== Equus caballus TRIM65 – Isoform of F6UUT2, Tripartite motif containing 65 [F7CT29] ==

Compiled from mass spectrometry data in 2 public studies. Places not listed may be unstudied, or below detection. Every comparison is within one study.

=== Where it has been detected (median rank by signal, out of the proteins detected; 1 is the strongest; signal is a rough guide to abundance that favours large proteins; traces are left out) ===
- left ventricle  rank 440 of 2700 (1 study)
- left atrium  rank 560 of 2800 (2 studies, 550 to 560)
- right atrium  rank 580 of 3000 (1 study)